**AKAP6 (A-kinase anchor protein 6) in Homo sapiens**

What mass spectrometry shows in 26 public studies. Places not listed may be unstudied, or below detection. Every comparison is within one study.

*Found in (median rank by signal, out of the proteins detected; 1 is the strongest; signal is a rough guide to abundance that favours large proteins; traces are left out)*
* BE(2)-C cells; no. 720 of 3500 (1 study)
* induced hepatocytes; no. 2100 of 5900 (1 study)
* right atrial appendage; no. 2100 of 3900 (1 study)
* heart left ventricle; no. 2500 of 5500 (3 studies, 660 to 3500)
* left ventricle; no. 3300 of 6700 (2 studies, 2800 to 3800)
* myocardium; no. 3700 of 6000 (1 study)
* lymphoma cell lines; no. 4800 of 9100 (1 study)
* prefrontal cortex; no. 5600 of 8500 (1 study)
* SH-SY5Y cells; no. 5600 of 8400 (1 study)

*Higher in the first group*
* Ngn2-induced neurons (18 days) vs hiPSCs, in human hiPSC-derived Ngn2-induced neurons vs human hiPSCs: 7.5× (n=2)
* day 7 of neuronal induction vs undifferentiated iPSCs, in human iPSC-derived cells carrying doxycycline-inducible NGN2, cultured feeder-free: quantified only in Day 7 neurons (n=3)
* day 14 of neuronal induction vs undifferentiated iPSCs, in human iPSC-derived cells carrying doxycycline-inducible NGN2, cultured feeder-free: quantified only in Day 14 neurons (n=3)
* day 60 vs day 5 of maturation, wild type, in human iPSC-derived cardiomyocytes: quantified only in WT day 60 flat (n=3)
* day 60 vs day 5 of maturation, cTnC D65A mutant, in human iPSC-derived cardiomyocytes: quantified only in D65A day 60 flat (n=3)
* day 7 of neuronal differentiation vs undifferentiated iPSCs, in human KOLF2.1J iPSCs differentiated into neurons in culture: quantified only in day 7 (n=5)
* day 10 of neuronal differentiation vs undifferentiated iPSCs, in human KOLF2.1J iPSCs differentiated into neurons in culture: quantified only in day 10 (n=5)
* day 14 of neuronal differentiation vs undifferentiated iPSCs, in human KOLF2.1J iPSCs differentiated into neurons in culture: quantified only in day 14 (n=5)
* day 21 of neuronal differentiation vs undifferentiated iPSCs, in human KOLF2.1J iPSCs differentiated into neurons in culture: quantified only in day 21 (n=5)
* day 28 of neuronal differentiation vs undifferentiated iPSCs, in human KOLF2.1J iPSCs differentiated into neurons in culture: quantified only in day 28 (n=5)
* day 5 vs day 3 of doxycycline-induced NGN3 differentiation, in human NGN3-inducible iPSC-derived neurons (NGN3m line) differentiated in culture: quantified only in Day 5 (n=3)
* day 10 vs day 1 of differentiation, without IGF1, in primary human myotubes differentiated in culture from skeletal muscle myoblasts in serum-free medium: quantified only in -IGF1 day 10 (n=4)
* day 10 vs day 1 of differentiation, with IGF1, in primary human myotubes differentiated in culture from skeletal muscle myoblasts in serum-free medium: quantified only in +IGF1 day 10 (n=4)
* day 3 vs day 0 of neuronal induction, 2D culture, in human ReNcell neural stem cells differentiated into neurons: 3.4× (n=2)
* day 8 vs day 0 of neuronal induction, 2D culture, in human ReNcell neural stem cells differentiated into neurons: 2.7× (n=2)
* day 18 vs day 0 of neuronal induction, 2D culture, in human ReNcell neural stem cells differentiated into neurons: 2.1× (n=2)
* day 3 vs day 0 of neuronal induction, 3D culture, in human ReNcell neural stem cells differentiated into neurons: 1.8× (n=2)

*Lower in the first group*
* induced hepatocytes vs iPSCs, both control, in induced hepatocytes differentiated from human iPSCs in culture vs human induced pluripotent stem cells: 2.4× (n=5)
* day 17 of differentiation vs day 0, in human induced pluripotent stem cells differentiated into keratinocytes in culture: 2.1× (n=5)
* H1N1 (MOI 5, 48 h) vs mock infection, in human iPSC-derived (KOLF2.1J) neurons differentiated for 21 days: quantified only in mock 48 h (n=3)
* HSV-1 (MOI 1, 5 days) vs mock infection, in human iPSC-derived (KOLF2.1J) neurons differentiated for 21 days: quantified only in mock 5 d (n=3)
* differentiation for 10 days vs undifferentiated, wild type, in human SH-SY5Y neuroblastoma cells: 2.5× (n=3)

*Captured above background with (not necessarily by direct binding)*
* KRAS G12D PhastID pull-down vs no-bait control, in PhastID proximity-labeling streptavidin pull-downs from human A549 cells: 5.9× (n=3)

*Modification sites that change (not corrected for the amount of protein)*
* S1335 phosphorylation (Q13023): 10% serum (10 min) vs untreated, in human cardiac myocytes (HCM) in culture: 14× lower (n=4)
* S1335 phosphorylation (Q13023): 10% serum (10 min) vs untreated, in human ML-1 cells: 4.1× lower (n=4)
* S1655 phosphorylation (Q13023): advanced heart failure vs non-failing control, in left ventricle myocardium of adult humans: 1.5× higher (n=8)
* S204 and/or T208 phosphorylation (Q13023): SCF (8 min) vs untreated, in human skin-derived mast cells cultured from skin: quantified only in SCF 8 min (n=3)
* S204 and/or T208 phosphorylation (Q13023): SCF (8 min) vs untreated, in human skin-derived mast cells cultured from foreskin tissue: quantified only in SCF 8 min (n=3)
* S481 phosphorylation (Q13023): MRTX1257 (24 h) vs DMSO, in human NCI-H358 lung cancer cells: 1.3× higher (n=4)